**nfa104 Nucleosome/chromatin assembly factor A in Zea mays**

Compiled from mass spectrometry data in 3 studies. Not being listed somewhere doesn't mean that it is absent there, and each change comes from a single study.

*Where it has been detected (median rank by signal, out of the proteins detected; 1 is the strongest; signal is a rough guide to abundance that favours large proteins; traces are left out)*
- leaf: no. 550 of 1500 (1 study)
- root: no. 640 of 1200 (1 study)
- root (Zea mays with Herbaspirillum seropedicae): no. 650 of 1000 (1 study)

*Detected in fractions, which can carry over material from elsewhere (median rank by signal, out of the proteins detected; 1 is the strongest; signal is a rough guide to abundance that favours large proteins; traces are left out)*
- root, soluble fraction: no. 240 of 1100 (1 study)

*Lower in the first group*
- Herbaspirillum seropedicae HRC54 inoculation vs uninoculated — roots of maize seedlings (var. Dekalb 7815) grown in CaCl2 solution — 1.5-fold (n=3)